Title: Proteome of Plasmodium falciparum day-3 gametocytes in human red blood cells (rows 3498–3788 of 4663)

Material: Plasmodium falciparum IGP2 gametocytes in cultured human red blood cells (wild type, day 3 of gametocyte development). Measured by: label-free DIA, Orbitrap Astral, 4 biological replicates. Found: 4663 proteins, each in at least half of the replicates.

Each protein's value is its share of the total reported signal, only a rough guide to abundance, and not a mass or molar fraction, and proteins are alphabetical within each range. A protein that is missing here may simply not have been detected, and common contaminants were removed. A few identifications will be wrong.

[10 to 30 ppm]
- ATG11 (Putative autophagy-related protein 11)
- coxIII (Cytochrome c oxidase subunit 3)
- CyRPA (Cysteine-rich protective antigen)
- GR (Glutathione reductase)
- IspF (2-C-methyl-D-erythritol 2,4-cyclodiphosphate synthase, apicoplast)
- ORF51 (ORF51 protein)
- PF3D7_0103800 (Actin-related protein)
- PF3D7_0105100 (CHCH domain-containing protein)
- PF3D7_0106500 (Uncharacterized protein)
- PF3D7_0107200 (CCR4 domain-containing protein 3, putative)
- PF3D7_0110100 (Selenocysteine-specific elongation factor, putative)
- PF3D7_0111600 (Uncharacterized protein)
- PF3D7_0111700 (Uncharacterized protein)
- PF3D7_0113200 (Uncharacterized protein)
- PF3D7_0115600 (Rifin)
- PF3D7_0202900 (Palmitoyltransferase)
- PF3D7_0205300 (Uncharacterized protein)
- PF3D7_0211600 (UDP-N-acetylglucosamine transferase subunit ALG14)
- PF3D7_0213900 (RTR1 domain-containing protein, putative)
- PF3D7_0216900 (Plasmodium RESA N-terminal domain-containing protein)
- PF3D7_0218100 (Uncharacterized protein)
- PF3D7_0219300 (Uncharacterized protein)
- PF3D7_0307600 (Uncharacterized protein)
- PF3D7_0307800 (PDZ domain-containing protein)
- PF3D7_0308100 (Zinc finger protein, putative)
- PF3D7_0310000 (50S ribosomal protein L9, apicoplast, putative)
- PF3D7_0315700 (Uncharacterized protein)
- PF3D7_0318400 (Uncharacterized protein)
- PF3D7_0319100 (E3 ubiquitin-protein ligase RBX1, putative)
- PF3D7_0319200 (CCR4 domain-containing protein 4, putative)
- PF3D7_0321100 (Uncharacterized protein)
- PF3D7_0321200 (UDP-N-acetylglucosamine--dolichyl-phosphate N-acetylglucosaminephosphotransferase)
- PF3D7_0322600 (G domain-containing protein)
- PF3D7_0401600.2 (Rifin)
- PF3D7_0403500 (ubiquitinyl hydrolase 1)
- PF3D7_0404600 (Uncharacterized protein)
- PF3D7_0407000 (Uncharacterized protein)
- PF3D7_0407700 (Uncharacterized protein)
- PF3D7_0410300 (Protein phosphatase PPM1, putative)
- PF3D7_0411200 (PP-loop family protein, putative)
- PF3D7_0411300 (Uncharacterized protein)
- PF3D7_0414600 (Acylated pleckstrin-homology domain-containing protein, putative)
- PF3D7_0418100 (Protein SOC1, putative)
- PF3D7_0418300 (Uncharacterized protein)
- PF3D7_0418600 (Regulator of chromosome condensation, putative)
- PF3D7_0422800 (Serpentine receptor, putative)
- PF3D7_0423200 (BSD-domain protein, putative)
- PF3D7_0424700 (Serine/threonine protein kinase, FIKK family)
- PF3D7_0500900 (non-specific serine/threonine protein kinase)
- PF3D7_0502600 (Uncharacterized protein)
- PF3D7_0506700 (GTPase-activating protein, putative)
- PF3D7_0507300 (Subtilisin-like ookinete protein SOPT)
- PF3D7_0507900 (Uncharacterized protein)
- PF3D7_0510000 (Uncharacterized protein)
- PF3D7_0510700 (Uncharacterized protein)
- PF3D7_0511200 (Stearoyl-CoA desaturase)
- PF3D7_0515200 (Uncharacterized protein)
- PF3D7_0515300 (phosphatidylinositol 3-kinase)
- PF3D7_0515400 (Uncharacterized protein)
- PF3D7_0515800 (BolA-like protein, putative)
- PF3D7_0516400 (Phosducin-like protein 1, putative)
- PF3D7_0517500 (UTP-monosaccharide-1-phosphate uridylyltransferase)
- PF3D7_0519100 (50S ribosomal protein L14, mitochondrial, putative)
- PF3D7_0522500 (50S ribosomal protein L17, apicoplast, putative)
- PF3D7_0524300 (Uncharacterized protein)
- PF3D7_0525700 (Uncharacterized protein)
- PF3D7_0528000 (Proteasome maturation factor UMP1, putative)
- PF3D7_0603700 (phenylalanine--tRNA ligase)
- PF3D7_0604700 (Glyoxalase I-like protein GILP)
- PF3D7_0604800 (RAP protein, putative)
- PF3D7_0605200 (Acylphosphatase-like domain-containing protein)
- PF3D7_0610000 (50S ribosomal protein L19, chloroplastic)
- PF3D7_0614100 (Uncharacterized protein)
- PF3D7_0616600 (Homologous recombination OB-fold protein OB-fold domain-containing protein)
- PF3D7_0620300 (Uncharacterized protein)
- PF3D7_0622000 (Transmembrane protein)
- PF3D7_0622700 (Apicoplast integral membrane protein)
- PF3D7_0623900 (Ribonuclease)
- PF3D7_0624300 (CPW-WPC family protein)
- PF3D7_0625000.1 (Sphingomyelin synthase 1, putative)
- PF3D7_0626500 (Uncharacterized protein)
- PF3D7_0631900 (Stevor)
- PF3D7_0702000 (Uncharacterized protein)
- PF3D7_0704200 (tRNA m5C-methyltransferase, putative)
- PF3D7_0704700 (Phosphopantetheine adenylyltransferase, putative)
- PF3D7_0705600 (RNA helicase, putative)
- PF3D7_0706300 (Uncharacterized protein)
- PF3D7_0713100 (Pfmc-2TM Maurer's cleft two transmembrane protein)
- PF3D7_0713800 (Negative elongation factor A, putative)
- PF3D7_0714100 (Cilia- and flagella-associated protein 91)
- PF3D7_0714300 (protein S-acyltransferase)
- PF3D7_0724200 (Type 2A phosphatase-associated protein 42, putative)
- PF3D7_0726700 (Uncharacterized protein)
- PF3D7_0727700 (Uncharacterized protein)
- PF3D7_0729300 (60S ribosomal export protein NMD3, putative)
- PF3D7_0729600.1 (COX assembly mitochondrial protein)
- PF3D7_0731200 (Uncharacterized protein)
- PF3D7_0800200 (Erythrocyte membrane protein 1, PfEMP1)
- PF3D7_0806400 (UDP-N-acetylglucosamine transferase subunit ALG13)
- PF3D7_0808000 (Uncharacterized protein)
- PF3D7_0809200 (histone acetyltransferase)
- PF3D7_0810400 (Aquaporin, putative)
- PF3D7_0815000 (Selenoprotein)
- PF3D7_0818600 (BEM46-like protein, putative)
- PF3D7_0819300 (Uncharacterized protein)
- PF3D7_0820100 (RNA-binding protein, putative)
- PF3D7_0824500 (Uncharacterized protein)
- PF3D7_0830800 (Surface-associated interspersed protein 8.2 (SURFIN 8.2))
- PF3D7_0832000 (Stevor)
- PF3D7_0902300 (non-specific serine/threonine protein kinase)
- PF3D7_0902500 (non-specific serine/threonine protein kinase)
- PF3D7_0903300 (Uncharacterized protein)
- PF3D7_0905600 (Cilia- and flagella-associated protein 251)
- PF3D7_0906400 (Dynein intermediate light chain, putative)
- PF3D7_0907100 (Telomere length regulation protein conserved domain-containing protein)
- PF3D7_0912000 (Uncharacterized protein)
- PF3D7_0914900 (BSD-domain protein, putative)
- PF3D7_0915200 (Ribonuclease H2 subunit C, putative)
- PF3D7_0915500 (Uncharacterized protein)
- PF3D7_0915600 (Uncharacterized protein)
- PF3D7_0917700 (GPN-loop GTPase 2)
- PF3D7_0924500 (Uncharacterized protein)
- PF3D7_0925400 (Serine/threonine-protein phosphatase)
- PF3D7_0926300 (Protein kinase, putative)
- PF3D7_1000200 (Rifin)
- PF3D7_1002000 (Uncharacterized protein)
- PF3D7_1002200 (Tryptophan-rich antigen 3)
- PF3D7_1003000 (Uncharacterized protein)
- PF3D7_1005900 (UOS2 protein)
- PF3D7_1007600 (Uncharacterized protein)
- PF3D7_1008000 (histone deacetylase)
- PF3D7_1009000 (diphthine methyl ester synthase)
- PF3D7_1012200 (Rhoptry associated adhesin)
- PF3D7_1012500 (Phosphoglucomutase, putative)
- PF3D7_1016100 (Uncharacterized protein)
- PF3D7_1017200 (Enoyl-CoA hydratase-related protein, putative)
- PF3D7_1017800 (Uncharacterized protein)
- PF3D7_1018900 (Uncharacterized protein)
- PF3D7_1020600 (Uncharacterized protein)
- PF3D7_1023200 (Orotidine 5'-phosphate decarboxylase)
- PF3D7_1025400 (Uncharacterized protein)
- PF3D7_1026600 (Uncharacterized protein)
- PF3D7_1027200 (Mitochondrial ribosomal protein S22, putative)
- PF3D7_1029800 (Heptatricopeptide repeat and RAP domain-containing protein, putative)
- PF3D7_1029900 (Origin recognition complex subunit 3)
- PF3D7_1030900 (Ookinete surface protein P28)
- PF3D7_1034500 (Uncharacterized protein)
- PF3D7_1035400 (Merozoite surface protein 3)
- PF3D7_1036000 (Merozoite surface protein 11)
- PF3D7_1040300 (Rifin)
- PF3D7_1102800 (Early transcribed membrane protein 11.2)
- PF3D7_1104800 (Metabolite/drug transporter, putative)
- PF3D7_1104900 (Calcium/calmodulin-dependent protein kinase, putative)
- PF3D7_1106300 (Exonuclease, putative)
- PF3D7_1107600 (Uncharacterized protein)
- PF3D7_1108900 (Tetratricopeptide repeat protein, putative)
- PF3D7_1110700 (Actin-like protein, putative)
- PF3D7_1111700 (Uncharacterized protein)
- PF3D7_1112300 (Uncharacterized protein)
- PF3D7_1114900 (Uncharacterized protein)
- PF3D7_1115500 (AP2 domain transcription factor, putative)
- PF3D7_1118700
- PF3D7_1119400 (HECT-type E3 ubiquitin transferase)
- PF3D7_1122000 (Uncharacterized protein)
- PF3D7_1122600 (CFAP65-like ninth Ig-like domain-containing protein)
- PF3D7_1123200 (Leucine-rich repeat protein)
- PF3D7_1124500 (Pyruvate dehydrogenase E1 component subunit alpha)
- PF3D7_1125000 (Uncharacterized protein)
- PF3D7_1125300 (DNA-directed RNA polymerase)
- PF3D7_1129500 (A/G-specific adenine glycosylase, putative)
- PF3D7_1130000 (Phosphoacetylglucosamine mutase, putative)
- PF3D7_1131400 (Uncharacterized protein)
- PF3D7_1133500 (Uncharacterized protein)
- PF3D7_1134400 (Uncharacterized protein)
- PF3D7_1136200 (Uncharacterized protein)
- PF3D7_1136700.1 (Uncharacterized protein)
- PF3D7_1141000 (Uncharacterized protein)
- PF3D7_1147200 (Tubulin--tyrosine ligase, putative)
- PF3D7_1149600 (DnaJ protein, putative)
- PF3D7_1201200 (Plasmodium RESA N-terminal domain-containing protein)
- PF3D7_1201700 (Uncharacterized protein)
- PF3D7_1202800 (DNA/RNA-binding protein, putative)
- PF3D7_1204200 (Uncharacterized protein)
- PF3D7_1204500 (Uncharacterized protein)
- PF3D7_1206300 (Uncharacterized protein)
- PF3D7_1209600 (hydroxymethylbilane synthase)
- PF3D7_1210400 (General transcription factor 3C polypeptide 5, putative)
- PF3D7_1210900 (GPI mannosyltransferase 1)
- PF3D7_1214200 (Histone-lysine N-methyltransferase, putative)
- PF3D7_1214600 (Adrenodoxin-type ferredoxin, putative)
- PF3D7_1214800 (Uncharacterized protein)
- PF3D7_1215800 (Radial spoke head protein 9 homolog)
- PF3D7_1216000 (Serine--tRNA ligase, cytoplasmic)
- PF3D7_1216100 (Uncharacterized protein)
- PF3D7_1220500 (18S rRNA aminocarboxypropyltransferase)
- PF3D7_1221700 (FbpA domain protein, putative)
- PF3D7_1222000 (3'-phosphate/5'-hydroxy nucleic acid ligase)
- PF3D7_1223600 (Uncharacterized protein PF3D7_1223600)
- PF3D7_1224700 (Uncharacterized protein)
- PF3D7_1225000 (Uncharacterized protein)
- PF3D7_1228500 (RNA pseudouridylate synthase, putative)
- PF3D7_1229600 (SAP domain-containing protein)
- PF3D7_1229900.1 (Dynein regulatory complex subunit 7 MORN domain-containing protein)
- PF3D7_1231800 (Asparagine-rich protein, putative)
- PF3D7_1238000 (COPI associated protein, putative)
- PF3D7_1239300 (Uncharacterized protein)
- PF3D7_1240600 (Erythrocyte membrane protein 1, PfEMP1)
- PF3D7_1243400 (Uncharacterized protein)
- PF3D7_1243900 (C2 domain-containing protein)
- PF3D7_1245200 (Uncharacterized protein)
- PF3D7_1246000 (Uncharacterized protein)
- PF3D7_1247500 (non-specific serine/threonine protein kinase)
- PF3D7_1247700 (Uncharacterized protein)
- PF3D7_1247800 (Dipeptidyl peptidase 1)
- PF3D7_1252600 (Esterase, putative)
- PF3D7_1301400 (Uncharacterized protein)
- PF3D7_1305400 (AAR2 protein, putative)
- PF3D7_1305500 (Mitogen-activated protein kinase phosphatase 1, putative)
- PF3D7_1307900 (Tripartite motif protein, putative)
- PF3D7_1309900 (Uncharacterized protein)
- PF3D7_1311700 (Cytochrome c, putative)
- PF3D7_1325300 (Uncharacterized protein)
- PF3D7_1327500 (Uncharacterized protein)
- PF3D7_1327600 (Nicotinamide/nicotinic acid mononucleotide adenylyltransferase)
- PF3D7_1333500 (Uncharacterized protein)
- PF3D7_1334400 (MSP7-like protein)
- PF3D7_1335000 (MSP7-like protein)
- PF3D7_1338600 (Uncharacterized protein)
- PF3D7_1340100 (Ribosomal RNA-processing protein 42)
- PF3D7_1340500 (DIX domain-containing protein)
- PF3D7_1342500 (Sporozoite protein essential for cell traversal)
- PF3D7_1342800 (phosphoenolpyruvate carboxykinase (ATP))
- PF3D7_1342900 (AP2 domain transcription factor, putative)
- PF3D7_1348300 (Elongation factor Tu, putative)
- PF3D7_1349900 (Uncharacterized protein)
- PF3D7_1351800.1 (Glutaredoxin domain-containing protein)
- PF3D7_1356300 (Ubiquitin-conjugating enzyme E2, putative)
- PF3D7_1356500 (Uncharacterized protein)
- PF3D7_1357600 (Uncharacterized protein)
- PF3D7_1359500 (Uncharacterized protein)
- PF3D7_1359600 (K Homology domain-containing protein)
- PF3D7_1361500.1 (PH domain-containing protein, putative)
- PF3D7_1367300 (Uncharacterized protein)
- PF3D7_1369200 (Development protein)
- PF3D7_1371800 (Uncharacterized protein)
- PF3D7_1402800 (Uncharacterized protein)
- PF3D7_1403000 (Uncharacterized protein)
- PF3D7_1403400 (Dynein regulatory complex protein 1 C-terminal domain-containing protein)
- PF3D7_1409100 (Aldo-keto reductase, putative)
- PF3D7_1410800 (Ankyrin-repeat protein, putative)
- PF3D7_1414200 (Uncharacterized protein)
- PF3D7_1415900 (Zinc finger protein, putative)
- PF3D7_1416800 (lysine--tRNA ligase)
- PF3D7_1419100 (ATP-dependent RNA helicase)
- PF3D7_1421300 (Uncharacterized protein)
- PF3D7_1421600 (Uncharacterized protein)
- PF3D7_1421900 (Copper transport protein)
- PF3D7_1425800 (Uncharacterized protein)
- PF3D7_1426300 (Dynein intermediate chain, putative)
- PF3D7_1429400 (rRNA (Adenosine-2'-O-)-methyltransferase, putative)
- PF3D7_1430000 (Ion transport domain-containing protein)
- PF3D7_1432000 (Syntaxin, Qa-SNARE family)
- PF3D7_1435300 (glutamate synthase (NADH))
- PF3D7_1436000 (Glucose-6-phosphate isomerase)
- PF3D7_1437400 (Pantothenate kinase 2, putative)
- PF3D7_1437500 (YrhK domain-containing protein)
- PF3D7_1439500 (Oocyst rupture protein 2, putative)
- PF3D7_1440000 (Uncharacterized protein)
- PF3D7_1440400 (Zinc finger protein, putative)
- PF3D7_1444700 (Shikimate dehydrogenase, putative)
- PF3D7_1447300 (Mitochondrial ribosomal protein S14, putative)
- PF3D7_1448500 (RFTS domain-containing protein)
- PF3D7_1448800 (Appr-1-p processing domain protein)
- PF3D7_1449600 (Uncharacterized protein)
- PF3D7_1450600 (S-adenosylmethionine-dependent methyltransferase, putative)
- PF3D7_1450800 (Uncharacterized protein)
- PF3D7_1452400 (Homeobox-containing protein)
- PF3D7_1453600 (RAP protein, putative)
- PF3D7_1454600 (Mitochondrial ribosomal protein S11, putative)
- PF3D7_1456400 (Uncharacterized protein)
- PF3D7_1460800 (snRNA-activating protein complex subunit 3, putative)
- PF3D7_1461000 (Checkpoint protein)
- PF3D7_1462900 (ATPase AAA-type core domain-containing protein)
- PF3D7_1463000 (Mediator of RNA polymerase II transcription subunit 20, putative)
- PF3D7_1465300 (ribonuclease Z)
- PF3D7_1471300 (RAP protein, putative)
- PF3D7_1472700 (DNA-directed RNA polymerase, alpha subunit, putative)
- PF3D7_API00100 (Apicoplast ribosomal protein S4)
- PF52 (Sporozoite surface protein P36p)
- PMX (Plasmepsin X)
- UCHL3 (Ubiquitin carboxyl-terminal hydrolase UCHL3)